== DNA topoisomerase 1 (Top1), Rattus norvegicus ==

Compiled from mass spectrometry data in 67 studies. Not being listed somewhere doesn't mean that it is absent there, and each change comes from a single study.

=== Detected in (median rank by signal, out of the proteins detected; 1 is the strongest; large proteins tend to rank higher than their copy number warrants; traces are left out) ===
  R28 cells [no. 77 of 4200 (1 study)]
  heart primordium [no. 260 of 7200 (1 study)]
  primitive heart tube [no. 380 of 7100 (1 study)]
  INS-1 cells [no. 320 of 5000 (1 study)]
  INS-1 832/13 cells [no. 280 of 3200 (1 study)]
  thymus [no. 370 of 3800 (1 study)]
  INS-1E cells [no. 500 of 6300 (2 studies, 340 to 660)]
  RCS cells [no. 450 of 3400 (1 study)]
  atrial cardiomyocytes [no. 560 of 4400 (1 study)]
  spleen [no. 560 of 2600 (1 study)]
  neurointermediate lobe of pituitary [no. 1000 of 7400 (2 studies)]
  cortical neurons [no. 870 of 4700 (1 study)]
  NR8383 cells [no. 1100 of 6000 (1 study)]
  cardiomyocytes [no. 930 of 4000 (3 studies, 920 to 1900)]
  cultured neuronal cells [no. 1200 of 6300 (1 study)]
  astrocytes [no. 960 of 3700 (1 study)]
  lateral septum [no. 1000 of 3800 (1 study)]
  bone marrow mesenchymal stromal cells [no. 1500 of 7300 (1 study)]
  prostate [no. 1200 of 3900 (1 study)]
  cardiomyocyte-neuron co-culture [no. 970 of 2500 (1 study)]
  lung [no. 1400 of 5100 (3 studies, 810 to 3100)]
  kidney [no. 1500 of 5100 (5 studies, 1200 to 1900)]
  C6 cells [no. 840 of 1300 (1 study)]
  submandibular gland [no. 1600 of 4700 (1 study)]
  glomerulus [no. 1800 of 6200 (1 study)]
  kidney tubules [no. 1900 of 5900 (1 study)]
  oligodendrocyte precursor cells [no. 1500 of 3400 (1 study)]
  heart ventricle [no. 1200 of 2100 (1 study)]
  nucleus accumbens [no. 2000 of 5900 (2 studies, 2000 to 2100)]
  liver [no. 1600 of 3500 (9 studies, middle half 1200 to 1800)]
  spermatocytes [no. 1800 of 4300 (1 study)]
  spinal cord [no. 2300 of 6600 (3 studies, 2200 to 4600)]
  Sertoli cells [no. 2000 of 4400 (1 study)]
  trigeminal ganglion [no. 2100 of 4800 (1 study)]
  spermatids [no. 2000 of 4200 (1 study)]
  hippocampus [no. 2400 of 5600 (5 studies, 1800 to 3100)]
  frontal cortex [no. 2600 of 6700 (1 study)]
  heart [no. 2300 of 4500 (6 studies, 1300 to 2800)]
  brain [no. 2000 of 3600 (4 studies, 1600 to 2600)]
  testis [no. 1800 of 2900 (3 studies, 1300 to 2200)]
  medial prefrontal cortex [no. 2400 of 4500 (1 study)]
  cerebellum molecular layer [no. 2500 of 5100 (1 study)]
  skeletal muscle [no. 2200 of 3400 (1 study)]
  PC12 cells [no. 2300 of 3600 (1 study)]
  heart left ventricle [no. 2500 of 3900 (1 study)]
  medial amygdala [no. 2900 of 4500 (1 study)]
  cerebellar white matter [no. 3300 of 4900 (1 study)]

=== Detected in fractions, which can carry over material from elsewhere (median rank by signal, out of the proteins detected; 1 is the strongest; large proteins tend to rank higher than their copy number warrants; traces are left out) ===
  INS-1E cells, membranes [no. 250 of 9300 (1 study)]
  forebrain, nucleus [no. 170 of 850 (1 study)]
  spermatids, manchette [no. 480 of 1700 (1 study)]
  INS-1E cells, nucleus [no. 1200 of 9300 (1 study)]
  PC12 cells, culture medium [no. 580 of 1900 (1 study)]

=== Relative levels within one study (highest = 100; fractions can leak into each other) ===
  spleen 100, lung 64, kidney 41, testis 34, down to brain 20
  lung 100, kidney 72, testis 57, skeletal muscle 43
  fractions of INS-1E cells: membranes 100, whole 32, nucleus 23, cytoplasm 1

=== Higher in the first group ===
  bile acid diet (1% w/w, 10 days) vs control diet, in colonic epithelial cells isolated from male Wistar Munich rats: 1.4x (n=5)

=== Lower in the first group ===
  hypoxia-ischemia with placebo vs sham surgery, in right brain hemisphere of postnatal day 7 Wistar rat pups: 1.8x (n=12)

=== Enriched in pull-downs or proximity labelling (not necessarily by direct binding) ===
  TTBK2 pull-down vs GFP control, in streptavidin pull-downs of biotinylated proteins from cultured rat cortical neurons expressing BioID2 fusions: 2.3x (n=3)

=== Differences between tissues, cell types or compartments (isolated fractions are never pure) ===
  defect callus with scaffold vs contralateral bone, non-diabetic rats, 21 days, in femoral bone tissue of rats: 1.5x lower (n=4)
  defect callus with scaffold vs contralateral bone, diabetic rats, 21 days, in femoral bone tissue of rats: 1.3x lower (n=4)
  cytoplasm vs total lysate, in Rattus norvegicus INS-1E cells: 46x lower (n=3)
  membrane fraction vs total lysate, in Rattus norvegicus INS-1E cells: 2.5x higher (n=3)